== GC (Vitamin D-binding protein), Sus scrofa ==

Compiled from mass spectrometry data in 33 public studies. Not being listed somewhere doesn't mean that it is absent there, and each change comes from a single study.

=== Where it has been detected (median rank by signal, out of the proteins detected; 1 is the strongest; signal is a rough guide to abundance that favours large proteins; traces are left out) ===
  blood plasma [#21 of 1000 (1 study)]
  cerebrospinal fluid [#20 of 740 (1 study)]
  blood serum [#29 of 320 (1 study)]
  right atrium [#130 of 5200 (1 study)]
  breast [#84 of 2200 (1 study)]
  vocal fold [#88 of 1600 (1 study)]
  left ventricle [#180 of 5000 (1 study)]
  lung upper lobe [#140 of 2900 (1 study)]
  left atrium [#190 of 5200 (1 study)]
  right ventricle [#200 of 5000 (1 study)]
  lung lower lobe [#180 of 3200 (1 study)]
  granulosa cells [#210 of 4300 (1 study)]
  fermented sausage (Sus scrofa with Lactococcus lactis) [#180 of 1900 (1 study)]
  longissimus dorsi muscle [#330 of 5100 (1 study)]
  stomach pylorus [#300 of 3000 (1 study)]
  lung [#360 of 4200 (2 studies, 250 to 470)]
  small intestine submucosa [#200 of 1300 (1 study)]
  artery [#290 of 2100 (1 study)]
  pituitary gland [#520 of 6400 (1 study)]
  lung [#370 of 2800 (2 studies, 200 to 550)]
  distal colon [#410 of 3200 (1 study)]
  heart left ventricle [#410 of 2400 (2 studies, 380 to 440)]
  skeletal muscle [#400 of 1900 (2 studies, 330 to 470)]
  proximal colon [#570 of 3500 (1 study)]
  heart [#480 of 2400 (1 study)]
  duodenum [#610 of 3500 (1 study)]
  pancreas [#860 of 6500 (2 studies, 830 to 880)]
  liver [#700 of 3700 (2 studies, 370 to 1000)]
  heart [#420 of 1400 (1 study)]
  cecum [#920 of 3500 (1 study)]
  stomach fundus [#810 of 2400 (1 study)]
  jejunum (Sus scrofa domesticus with Porcine epidemic diarrhea virus) [#590 of 1300 (1 study)]
  endometrium [#1300 of 5100 (1 study)]
  ileum [#1200 of 3300 (1 study)]
  jejunum [#860 of 1300 (1 study)]
  jejunum [#1400 of 3500 (1 study)]
  kidney [#2200 of 3300 (1 study)]

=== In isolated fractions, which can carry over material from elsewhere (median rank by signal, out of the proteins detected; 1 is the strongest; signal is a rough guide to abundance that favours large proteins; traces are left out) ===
  blood plasma, depleted of abundant proteins [#19 of 1100 (1 study)]
  blood serum, depleted of abundant proteins [#20 of 390 (1 study)]
  small intestine, extracellular matrix [#120 of 700 (1 study)]
  kidney, cytosol [#230 of 1600 (1 study)]
  seminal plasma, extracellular vesicles [#290 of 1200 (1 study)]
  artery, decellularized extracellular matrix [#470 of 2400 (1 study)]
  liver, microsomes [#470 of 1800 (1 study)]

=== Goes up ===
  jejunum of 7-day-old piglets | PEDV infection vs uninfected control | 1.8-fold (n=7)

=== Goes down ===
  blood plasma of female Yorkshire pigs depleted of abundant proteins, 36 h into the experiment | abdominal sepsis with early APRV vs sham laparotomy | 1.6-fold (n=4)